# SSR4 Translocon-associated protein subunit delta in Bos taurus

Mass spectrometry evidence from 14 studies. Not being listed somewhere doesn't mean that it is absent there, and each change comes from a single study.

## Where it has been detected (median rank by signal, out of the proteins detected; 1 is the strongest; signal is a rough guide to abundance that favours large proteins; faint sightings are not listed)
* myoblasts	no. 220 of 4800 (1 study)
* milk somatic cells	no. 460 of 1500 (1 study)
* cumulus cells	no. 540 of 2100 (1 study)
* anterior pituitary	no. 740 of 3800 (1 study)
* corpus luteum	no. 590 of 1700 (1 study)
* testis	no. 970 of 4400 (1 study)
* granulosa cells	no. 1000 of 4100 (1 study)
* endometrial epithelial cells	no. 720 of 1700 (1 study)
* blastocyst	no. 850 of 2200 (2 studies, 710 to 990)
* kidney	no. 1600 of 5200 (1 study)
* rumen epithelium	no. 1300 of 3000 (1 study)
* arcuate nucleus	no. 1600 of 4300 (1 study)

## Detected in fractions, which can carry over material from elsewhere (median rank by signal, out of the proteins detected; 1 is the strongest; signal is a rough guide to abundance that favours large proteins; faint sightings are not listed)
* heart, mitochondria	no. 940 of 3500 (1 study)

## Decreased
* estrous cycle day 8-12 vs day 5-7, in corpus luteum of German Fleckvieh dairy cows: 1.8-fold (n=8)